# braG (High-affinity branched-chain amino acid transport ATP-binding protein BraG), Pseudomonas aeruginosa

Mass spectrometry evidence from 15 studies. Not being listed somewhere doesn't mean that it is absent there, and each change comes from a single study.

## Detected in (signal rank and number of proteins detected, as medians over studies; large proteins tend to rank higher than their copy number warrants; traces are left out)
- cultured cells; rank 1200 of 2800 (12 studies, middle half 1100 to 1400)
- cultured cells (Pseudomonas aeruginosa with Pseudomonas phage WCHPA-P1); rank 1900 of 3400 (1 study)
- cultured cells (Pseudomonas aeruginosa with Pseudomonas phage phiKZ); rank 2000 of 3300 (1 study)
- intracellular in epithelial cells (Pseudomonas aeruginosa with Homo sapiens); rank 2500 of 4200 (1 study)

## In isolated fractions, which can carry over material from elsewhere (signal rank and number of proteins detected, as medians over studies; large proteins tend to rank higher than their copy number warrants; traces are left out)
- cultured cells, membranes; rank 480 of 3600 (1 study)

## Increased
- oxaborole-resistant mutant 11 vs wild type [Pseudomonas aeruginosa cultured in LB medium to early stationary phase]: 1.7× (n=4)
- nutrient-replete growth vs 48 h nitrogen starvation [Pseudomonas aeruginosa UCBPP-PA14 cells in MOPS minimal medium]: 1.7× (n=4)

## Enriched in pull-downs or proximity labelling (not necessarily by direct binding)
- heme probe IW28 vs DMSO [probe-labelled, biotin-enriched proteins from Pseudomonas aeruginosa PAO1 cells]: 3.7× (n=4)